## BT_0988, Magnesium-transporting ATPase, P-type 1 (EC 7.2.2.14) (Mg(2+) transport ATPase, P-type 1) in Bacteroides thetaiotaomicron

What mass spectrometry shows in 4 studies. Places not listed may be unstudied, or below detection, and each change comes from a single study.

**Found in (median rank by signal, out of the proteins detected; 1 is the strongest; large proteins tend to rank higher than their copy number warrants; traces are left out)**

- cultured cells (Bacteroides thetaiotaomicron with Agathobacter rectalis); no. 840 of 2000 (1 study)
- cultured cells; no. 960 of 2100 (2 studies, 610 to 1300)

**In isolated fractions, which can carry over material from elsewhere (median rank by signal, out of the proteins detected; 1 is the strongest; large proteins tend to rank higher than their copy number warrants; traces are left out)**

- cultured cells, membranes; no. 160 of 3200 (1 study)

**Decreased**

- Bacteroides thetaiotaomicron VPI-5482 cultures in minimal medium | egg-white protein vs glucose as sole carbon source | 5.6× (n=3)
- Bacteroides thetaiotaomicron VPI-5482 cultures in minimal medium | mucin vs glucose as sole carbon source | 5.7× (n=3)
- Bacteroides thetaiotaomicron VPI-5482 cultures in minimal medium | soy protein vs glucose as sole carbon source | 3.2× (n=3)
- whole cells of Bacteroides thetaiotaomicron VPI-5482 | BT1221 (G6PDH) deletion vs wild type | 1.8× (n=6)
- whole cells of Bacteroides thetaiotaomicron VPI-5482 | rokA (glucokinase) deletion vs wild type | 4.2× (n=5)
- whole cells of Bacteroides thetaiotaomicron VPI-5482 | rokA deletion in ppGpp0 background vs ppGpp0 alone | 5.9× (n=6)